Nelfe – Negative elongation factor E, Mus musculus

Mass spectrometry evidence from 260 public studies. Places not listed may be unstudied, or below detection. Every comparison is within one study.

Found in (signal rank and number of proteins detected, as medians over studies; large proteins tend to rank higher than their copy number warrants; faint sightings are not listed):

MIN6 cells | #740 of 8300 (1 study)
CGR8 cells | #1000 of 6000 (1 study)
muscle stem cells | #1100 of 5900 (2 studies, 190 to 1900)
spermatocytes | #1200 of 7000 (1 study)
pluripotent stem cells | #1500 of 7000 (1 study)
immortalized macrophages | #1000 of 1900 (1 study)
round spermatids | #1900 of 6100 (2 studies, 1800 to 1900)
ML-1 cells | #2100 of 7000 (1 study)
BMA3.1A7 cells | #1900 of 5500 (1 study)
spermatogonia | #1900 of 5900 (2 studies, 1800 to 2000)
mast cells | #2100 of 6600 (1 study)
activated B cells | #2500 of 7800 (2 studies, 2500 to 2600)
intestinal crypts | #1900 of 4100 (1 study)
colon epithelial cells | #2600 of 7300 (2 studies, 2500 to 2700)
pancreatic cancer organoids | #2200 of 5100 (1 study)
CD8+ T cells | #2500 of 6700 (12 studies, middle half 2000 to 3000)
induced regulatory T cells | #2000 of 3800 (1 study)
lymph node T cells | #2700 of 7000 (1 study)
femur | #2600 of 6200 (1 study)
MEF cells | #2400 of 5100 (1 study)
Th2 cells | #2800 of 7200 (2 studies, 2700 to 2900)
RAW264.7 cells | #2600 of 6200 (1 study)
naive CD8+ T cells | #2300 of 4700 (2 studies, 1700 to 2900)
CD4+ T cells | #2900 of 7100 (6 studies, 2100 to 3200)
microglia | #2700 of 6300 (7 studies, 1900 to 4900)
E0771 cells | #2700 of 6000 (1 study)
inhibitory forebrain neurons | #2100 of 3800 (1 study)
kidney medullary cells | #2300 of 4200 (1 study)
activated CD4+ T cells | #2400 of 4600 (2 studies, 2300 to 2500)
MH22a cells | #2800 of 6300 (1 study)
embryonic stem cells | #2500 of 5100 (22 studies, middle half 2100 to 3200)
retina | #2400 of 4500 (4 studies, 1100 to 2500)
pancreatic cancer cells | #3000 of 7100 (1 study)
cortical neurons (Mus musculus with West Nile virus) | #2500 of 4800 (1 study)
T cells | #3000 of 6800 (2 studies, 2900 to 3000)
naive CD4+ T cells | #2300 of 4200 (2 studies, 2000 to 2700)
small cell lung cancer cells | #2800 of 5700 (1 study)
posterior presomitic mesoderm | #3100 of 7400 (1 study)
cortical neurons | #2900 of 6200 (4 studies, 1800 to 4400)
J774A.1 cells | #2800 of 5900 (1 study)
retinal progenitor cells | #2600 of 4700 (1 study)
KPK cells | #2300 of 3700 (1 study)
pelvis | #2900 of 6100 (1 study)
pancreatic islets | #3200 of 7200 (4 studies, 2900 to 3600)
colon epithelium (Mus musculus with Citrobacter rodentium) | #3000 of 6300 (1 study)
γδT17 cells | #2900 of 6100 (1 study)
Th17 cells | #2900 of 6000 (1 study)
marginal zone B cells | #2600 of 4900 (1 study)
glomerulus | #3200 of 7400 (2 studies, 2200 to 4300)
splenic marginal zone B cells | #2600 of 4900 (1 study)
MutuDC cells | #3000 of 6400 (1 study)
somites | #3300 of 7500 (1 study)
blastocyst | #2500 of 4400 (3 studies, 2300 to 2600)
lung tumor | #2500 of 4400 (1 study)
mIMCD-3 cells | #2700 of 5100 (2 studies, 2000 to 3500)
IMG microglial cells | #3400 of 7700 (2 studies, 3300 to 3600)
KP-1 cells | #2300 of 3600 (1 study)
embryonic fibroblasts | #3100 of 6500 (15 studies, middle half 2800 to 4000)
Hoxb8 progenitor cells | #2700 of 4800 (1 study)
hepatoma cells | #3600 of 8600 (1 study)
NIH-3T3 cells | #2900 of 5700 (5 studies, 1500 to 3900)
ovary | #3300 of 6900 (2 studies, 2400 to 4100)
glomeruli | #3900 of 9700 (1 study)
embryo head | #3400 of 7400 (1 study)
bone marrow neutrophils | #2600 of 4200 (1 study)
immortalized bone marrow-derived macrophages | #2500 of 3900 (4 studies, 2000 to 3000)
spleen B cells | #3100 of 5900 (2 studies, 2700 to 3500)
neuroblastoma tumor | #3600 of 8200 (2 studies, 2600 to 4700)
B cells | #3300 of 6800 (2 studies, 2800 to 3800)
GT1-7 cells | #2600 of 4200 (1 study)
cancer-associated fibroblasts | #3000 of 5500 (1 study)
leukemia stem cells | #3200 of 6100 (2 studies, 2200 to 4100)
anterior presomitic mesoderm | #3500 of 7500 (1 study)
cytotoxic T cells | #3300 of 6600 (5 studies, 3100 to 4200)
LLC cells | #3000 of 5500 (1 study)
activated splenocytes | #2900 of 5000 (1 study)
neural retina | #3300 of 6200 (2 studies, 2400 to 4100)
brain endothelial cells | #3300 of 6400 (2 studies, 2900 to 3700)
spinal cord neural stem cells | #3000 of 5400 (1 study)
liver sinusoidal endothelial cells | #3300 of 6500 (1 study)
CLU177 cells | #2700 of 4100 (1 study)
testis | #3500 of 7200 (5 studies, 2700 to 4400)
thymus | #3700 of 7900 (2 studies, 3600 to 3900)
AML cells | #3100 of 5600 (1 study)
pancreatic epithelial cells | #3100 of 5400 (1 study)
B16-F10 cells | #3600 of 7400 (1 study)
BV-2 cells | #3600 of 7100 (2 studies, 3500 to 3600)
neocortex | #3000 of 5100 (1 study)
head | #3200 of 5800 (1 study)
podocytes | #3600 of 7400 (1 study)
blood progenitor cells | #3900 of 8300 (1 study)
spleen | #3800 of 7800 (8 studies, middle half 3200 to 4300)
embryo | #3200 of 5700 (1 study)
LM3 cells | #3300 of 5800 (1 study)
preMegE bone marrow progenitors | #2800 of 4200 (1 study)
hepatocytes | #3600 of 6600 (3 studies, 1500 to 5200)
bone marrow pro/pre-B cells | #2800 of 4200 (1 study)
Ba/F3 cells | #3300 of 5700 (1 study)
hematopoietic progenitor cells | #3600 of 6600 (1 study)
skin fibroblasts | #3300 of 5400 (1 study)
Neuro-2a cells | #3800 of 7200 (2 studies, 3300 to 4400)
lung adenocarcinoma cells | #3400 of 5500 (1 study)
kidney | #3800 of 6800 (7 studies, 1700 to 5500)
bone marrow inflammatory monocytes | #3700 of 6700 (1 study)
C2C12 cells | #3900 of 7200 (1 study)
tenocytes | #3700 of 6200 (1 study)
bEnd.3 cells | #3400 of 5300 (2 studies, 3200 to 3600)
primary myoblasts | #3600 of 6000 (1 study)
spinal cord stem cell cultures | #3300 of 4900 (1 study)
fibroblasts | #3800 of 6400 (2 studies, 2800 to 4800)
paw skin | #4000 of 6900 (2 studies, 3600 to 4300)
large intestine | #4100 of 7300 (1 study)
bone marrow-derived macrophages | #3800 of 6300 (6 studies, 2800 to 4400)
gastruloids | #3400 of 5000 (1 study)
blood myeloid cells | #3800 of 6000 (1 study)
pancreas | #4200 of 7400 (2 studies, 3700 to 4700)
liver | #4100 of 6800 (18 studies, middle half 3000 to 5100)
striatum | #4600 of 8800 (1 study)
intestine | #4400 of 7800 (2 studies, 4000 to 4700)
forearm bone | #4000 of 6400 (1 study)
cultured microglia | #4200 of 7000 (1 study)
mini-oocytes | #3900 of 6000 (1 study)
mammary xenograft tumor (Homo sapiens with Mus musculus) | #4600 of 8300 (1 study)
Hepa 1-6 cells | #4500 of 7800 (1 study)
B16 cells | #3900 of 5600 (1 study)
peritoneal macrophages | #4300 of 6800 (1 study)
lung | #4600 of 7400 (8 studies, middle half 3800 to 5400)
colon | #5200 of 9400 (2 studies, 4900 to 5500)
gonadal adipose tissue | #4400 of 6400 (1 study)
sciatic nerve | #4600 of 6700 (2 studies, 4200 to 4900)
spinal cord macrophages | #5200 of 8400 (1 study)
brain | #5500 of 9400 (3 studies, 3400 to 6100)
lung fibroblasts | #4900 of 7100 (1 study)
intestinal epithelial cells | #5100 of 7300 (1 study)
stomach | #5300 of 7700 (2 studies, 4800 to 5800)
kidney glomerulus | #5900 of 8800 (1 study)
hippocampus | #5900 of 8400 (1 study)

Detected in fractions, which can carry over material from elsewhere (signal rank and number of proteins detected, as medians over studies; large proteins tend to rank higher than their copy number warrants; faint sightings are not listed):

embryonic stem cells, chromatin | #820 of 2900 (1 study)
early differentiated embryonic stem cells, chromatin | #1000 of 4200 (1 study)
embryonic stem cells, nucleus | #1500 of 6700 (1 study)
stem cells, chromatin | #1400 of 4600 (1 study)

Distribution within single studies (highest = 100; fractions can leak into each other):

kidney 100, liver 91, brain 55
blastocyst 100, morula 40, 8-cell embryo 39, late 2-cell embryo 26, down to late 1-cell embryo 12
microglia 100, BV-2 cells 29, cultured microglia 12

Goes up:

blastocyst vs full-grown oocyte, in blastocysts from C57BL/6J female x PWK/PhJ male mice, cultured in vitro from 8-cell embryos vs full-grown oocytes of C57BL/6J female mice: quantified only in Blastocyst (n=2)
DSS colitis day 10 vs healthy, in decellularized extracellular matrix of colon from mice: 1.9-fold (n=5)
lysolecithin lesion at 7 dpi vs no injection, in corpus callosum of mice: 2.1-fold (n=4)
lysolecithin lesion at 14 dpi vs no injection, in corpus callosum of mice: 2.6-fold (n=5)
Kras G12D induction (doxycycline 24 h) vs uninduced, in RNA-crosslinked protein interface fraction (OOPS) of mouse iKras pancreatic ductal adenocarcinoma cells: 2.4-fold (n=6)
LPS (6 h) vs untreated, in immortalized mouse macrophages (wild type): 11-fold (n=3)
wild-type Citrobacter rodentium infection vs uninfected, in intestinal epithelial cells isolated from the colon of mice: 1.3-fold (n=2)

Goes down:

TLR9 ligand added vs none, in wild-type B cells stimulated with anti-IgM and anti-CD40, in splenic CD23+ B cells from mice, purified and stimulated in vitro: 1.4-fold (n=4)
TLR9 ligand added vs none, in Rock1 knockout B cells stimulated with anti-IgM and anti-CD40, in splenic CD23+ B cells from mice, purified and stimulated in vitro: 1.5-fold (n=4)
4 weeks vs 1 week of age, in brain of C57BL/6J mice: 1.7-fold (n=9)
CYLD-deficient vs wild-type, day 3 of reprogramming, in mouse embryonic fibroblasts and early iPSC colonies during reprogramming with Yamanaka factors: 1.6-fold (n=3)
serum/LIF steady state vs 2iL ground state, in mouse E14Tg2a embryonic stem cells: 1.7-fold (n=3)
2iL to serum/LIF for 7 days vs 2iL, in mouse E14Tg2a embryonic stem cells: 1.6-fold (n=3)
day 4 neutrophils vs day 0 progenitors, control cells, in neutrophils differentiated from mouse Hoxb8 cells for 4 days vs mouse Hoxb8 cell-derived progenitors, before differentiation: 1.6-fold (n=3)
4 weeks vs 1 week of age, in kidney of C57BL/6J mice: 1.9-fold (n=10)
NPLC0393 vs no NPLC0393, both with CCl4, in liver of male C57BL/6 mice: 1.3-fold (n=3)
osmotic stress (sucrose 450 mosm/L, 24 h) vs control medium, both mock transfected, in mouse embryonic fibroblast (MEF) cells: 2-fold (n=5)
osmotic stress (sucrose 450 mosm/L, 24 h) vs control medium, both Bpgm knockdown, in mouse embryonic fibroblast (MEF) cells: 1.9-fold (n=5)
postnatal day 5 vs day 2, in oocytes isolated from mouse ovaries: 1.6-fold (n=6)
postnatal day 15 vs day 10, in oocytes isolated from mouse ovaries: 2.3-fold (n=6)
24 h 2D culture of primary hepatocytes vs whole liver, in primary hepatocytes isolated from liver of adult male C57BL/6NTac mice and 2D-cultured vs liver of adult male C57BL/6NTac mice: 2.9-fold (n=8)

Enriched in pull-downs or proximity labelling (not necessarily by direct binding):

anti-PER2 immunoprecipitation from wild-type vs Per1/2 knockout extract, in immunoprecipitates from liver nuclear extracts of mice: 2.1-fold (n=2)
wild-type SFPQ pull-down vs empty vector, in co-immunoprecipitations from mouse N2A cells expressing HA-tagged human SFPQ variants or empty vector: 2.8-fold (n=4)
altSFPQ pull-down vs empty vector, in co-immunoprecipitations from mouse N2A cells expressing HA-tagged human SFPQ variants or empty vector: 2.7-fold (n=4)
BIN1 isoform 1-TurboID vs cytosolic TurboID proximity labeling, in streptavidin pull-downs of TurboID-biotinylated proteins from mouse N2a neuroblastoma cells stably expressing TurboID, labelled with 50 µM biotin for 30 min: 2.5-fold (n=3)
MCM2-TurboID pull-down vs control, in streptavidin pull-downs of biotinylated proteins from S-phase synchronized mouse NIH3T3 cells: quantified only in MCM2 (n=2)
POLE3-TurboID pull-down vs control, in streptavidin pull-downs of biotinylated proteins from S-phase synchronized mouse NIH3T3 cells: quantified only in POLE3 (n=2)
5' cap ssRNA vs 5' hydroxyl ssRNA, in nucleic acid affinity pull-downs from lysates of mouse RAW 264.7 macrophages: quantified only in ssRNA-CAP (n=4)
5' cap0 ssRNA vs 5' hydroxyl ssRNA, in nucleic acid affinity pull-downs from lysates of mouse RAW 264.7 macrophages: quantified only in ssRNA-CAP0 (n=4)
5' cap1 ssRNA vs 5' hydroxyl ssRNA, in nucleic acid affinity pull-downs from lysates of mouse RAW 264.7 macrophages: quantified only in ssRNA-CAP1 (n=4)
5' cap0 dsRNA vs 5' hydroxyl dsRNA, in nucleic acid affinity pull-downs from lysates of mouse RAW 264.7 macrophages: quantified only in dsRNA-CAP0 (n=4)

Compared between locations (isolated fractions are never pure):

isolated brain endothelial cells vs full brain tissue, in Mus musculus: 3.4-fold higher (n=4)
kidney vs brain, in Mus musculus: 1.8-fold higher (n=2)
liver vs brain, in Mus musculus: 1.7-fold higher (n=2)
nucleus vs cytosol, in mouse neural stem cells: 1.9-fold lower (n=4)

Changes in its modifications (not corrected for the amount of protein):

S115 phosphorylation (P19426): BCNU and auranofin (2 h) vs untreated, both without insulin, in 3T3-L1 adipocytes differentiated in culture from fibroblasts: 1.8-fold higher (n=4)
S115 phosphorylation (P19426): insulin (100 nM, 10 min) vs no insulin, in control cells, in mouse 3T3-L1 adipocytes differentiated in culture: 2-fold higher (n=6)
S115 phosphorylation (P19426): insulin (100 nM, 10 min) vs no insulin, in MPQ-treated cells, in mouse 3T3-L1 adipocytes differentiated in culture: 2.6-fold higher (n=4)
S115 phosphorylation (P19426): insulin (100 nM, 10 min) vs no insulin, in antimycin A-treated cells, in mouse 3T3-L1 adipocytes differentiated in culture: 1.9-fold higher (n=4)
S115 phosphorylation (P19426): JAK2 V617F vs wild-type JAK2, both untreated, in mouse Ba/F3 pro-B cells expressing JAK2: 1.8-fold lower (n=4)
S115 phosphorylation (P19426): EPO vs untreated, wild-type JAK2, in mouse Ba/F3 pro-B cells expressing JAK2: 1.6-fold higher (n=4)
S115 phosphorylation (P19426): ruxolitinib and EPO vs EPO alone, wild-type JAK2, in mouse Ba/F3 pro-B cells expressing JAK2: 4-fold lower (n=4)
S115 phosphorylation (P19426): Ybx1 shRNA knockdown vs non-targeting shRNA, in mouse Ba/F3 pro-B cells expressing JAK2 V617F: 1.6-fold lower (n=4)
S115 phosphorylation (P19426): 1 h of epiblast-like cell induction vs untreated, in mouse embryonic stem cells (E14TG2a) differentiated towards epiblast-like cells: 6.8-fold lower (n=4)
S115 phosphorylation (P19426): 24 h of epiblast-like cell induction vs untreated, in mouse embryonic stem cells (E14TG2a) differentiated towards epiblast-like cells: 5.9-fold lower (n=4)
S115 phosphorylation (P19426): p38a deletion (4-hydroxytamoxifen) vs ethanol vehicle, in mouse mammary tumour cells with a conditional p38a (Mapk14) allele, SILAC-labelled cultures, phosphopeptide-enriched: 2.9-fold lower (n=7)
S115 phosphorylation (P19426): day 3 vs day 1 after plating, Erk1 R84S, in mouse NIH3T3 cell clones stably expressing human Erk1: 3.1-fold higher (n=3)
S115 phosphorylation (P19426): BVD-523 vs no inhibitor, Erk1 R84S, day 3, in mouse NIH3T3 cell clones stably expressing human Erk1: 2.3-fold lower (n=3)
S131 phosphorylation (P19426): insulin stimulation vs no insulin, both untreated, in 3T3-L1 adipocytes differentiated in culture from fibroblasts: quantified only in control insulin (n=4)
S131 phosphorylation (P19426): insulin (100 nM, 10 min) vs no insulin, in dexamethasone-treated cells, in mouse 3T3-L1 adipocytes differentiated in culture: quantified only in dex insulin (n=4)
S131 phosphorylation (P19426): insulin (100 nM, 10 min) vs no insulin, in MPQ-treated cells, in mouse 3T3-L1 adipocytes differentiated in culture: quantified only in MPQ insulin (n=4)
S181 phosphorylation (P19426): chronic insulin vs untreated, both insulin-stimulated, in mouse 3T3-L1 adipocytes differentiated in culture: 1.5-fold higher (n=4)
S36 phosphorylation (P19426): acetylcholine (30 min) vs untreated, in isolated pancreatic islets of mice: 2.2-fold higher (n=3)
S37 phosphorylation (P19426): acetylcholine (30 min) vs untreated, in isolated pancreatic islets of mice: 2.5-fold higher (n=3)
S49 phosphorylation (P19426): ruxolitinib and EPO vs EPO alone, wild-type JAK2, in mouse Ba/F3 pro-B cells expressing JAK2: 2.3-fold lower (n=4)
S51 phosphorylation (P19426): BCNU and auranofin (2 h) vs untreated, both without insulin, in 3T3-L1 adipocytes differentiated in culture from fibroblasts: 4.7-fold higher (n=4)
S51 phosphorylation (P19426): BCNU and auranofin (2 h) vs untreated, both stimulated with insulin, in 3T3-L1 adipocytes differentiated in culture from fibroblasts: 2.4-fold higher (n=4)
S51 phosphorylation (P19426): insulin stimulation vs no insulin, both untreated, in 3T3-L1 adipocytes differentiated in culture from fibroblasts: 2.6-fold higher (n=4)
S51 phosphorylation (P19426): insulin (100 nM, 10 min) vs no insulin, in control cells, in mouse 3T3-L1 adipocytes differentiated in culture: 3.3-fold higher (n=6)
S51 phosphorylation (P19426): insulin (100 nM, 10 min) vs no insulin, in dexamethasone-treated cells, in mouse 3T3-L1 adipocytes differentiated in culture: 2.7-fold higher (n=4)
S51 phosphorylation (P19426): insulin (100 nM, 10 min) vs no insulin, in TNF-treated cells, in mouse 3T3-L1 adipocytes differentiated in culture: 2.1-fold higher (n=4)
S51 phosphorylation (P19426): insulin (100 nM, 10 min) vs no insulin, in MPQ-treated cells, in mouse 3T3-L1 adipocytes differentiated in culture: 4.1-fold higher (n=4); this study has 3 more such comparisons
S51 phosphorylation (P19426): ruxolitinib and EPO vs EPO alone, wild-type JAK2, in mouse Ba/F3 pro-B cells expressing JAK2: 1.7-fold lower (n=4)
S51 phosphorylation (P19426): MEK inhibitor vs DMSO, in mouse Ba/F3 pro-B cells expressing JAK2 V617F: 2.4-fold lower (n=4)
S51 phosphorylation (P19426): Ybx1 shRNA knockdown vs non-targeting shRNA, in mouse Ba/F3 pro-B cells expressing JAK2 V617F: 1.7-fold lower (n=4)
S51 phosphorylation (P19426): quizartinib (1.5 h) vs untreated, in mouse Ba/F3 cells expressing FLT3-ITD with the insertion in the juxtamembrane domain: 2.8-fold lower (n=4)
S51 phosphorylation (P19426): etoposide (0.5 µM, 4 h) vs untreated, in mouse embryonic stem cells grown in SILAC medium: 3.4-fold higher (n=2)
S51 phosphorylation (UID39915): 1 Gy X-rays vs unirradiated, 4 h after irradiation, in mouse IB10 embryonic stem cells: 1.7-fold higher (n=6)
S51 phosphorylation (UID39915): 1 Gy X-rays vs unirradiated, 0.5 h after irradiation, in Xrcc5 (Ku80) knockout cells, in Xrcc5 (Ku80) knockout mouse IB10 embryonic stem cells: 2.4-fold higher (n=4)
S51 phosphorylation (P19426): enalapril and metoprolol vs saline, in sham-operated mice, in left ventricle tissue of adult mice: 2.1-fold lower (n=6)
S51 phosphorylation (P19426): 11,12-EET vs DMSO vehicle, 5 min, in mouse Hepa 1-6 hepatoma cells: 3.7-fold higher (n=4)
S51 phosphorylation (P19426): hepatocyte Lkb1 knockout vs wild type, fasted, in liver of adult male fasted mice with inducible hepatocyte-specific Lkb1 deletion or Cre-negative Lkb1 flox littermate controls: quantified only in Lkb1 KO fasted (n=4)
S51 phosphorylation (P19426): long-acting glucagon analogue vs vehicle, wild type on high-fat diet, in liver of mice: 5.3-fold lower (n=4)
S51 phosphorylation (P19426): p38a deletion (4-hydroxytamoxifen) vs ethanol vehicle, in mouse mammary tumour cells with a conditional p38a (Mapk14) allele, SILAC-labelled cultures, phosphopeptide-enriched: 2.7-fold lower (n=7)
T91 phosphorylation (P19426): norepinephrine (30 min) vs untreated, in isolated pancreatic islets of mice: 1.6-fold lower (n=3)